**Caenorhabditis elegans CELE_Y57G7A.6 Domain of unknown function WSN domain-containing protein [O76623]**

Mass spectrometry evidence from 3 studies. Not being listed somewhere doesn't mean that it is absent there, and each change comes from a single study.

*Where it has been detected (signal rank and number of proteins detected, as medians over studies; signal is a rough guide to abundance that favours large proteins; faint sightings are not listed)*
- whole organism  no. 3000 of 4500 (1 study)
- young adult  no. 3500 of 5400 (1 study)

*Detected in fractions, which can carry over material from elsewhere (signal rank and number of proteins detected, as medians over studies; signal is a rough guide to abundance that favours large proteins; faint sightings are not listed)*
- whole animal, polysomes  no. 860 of 2900 (1 study)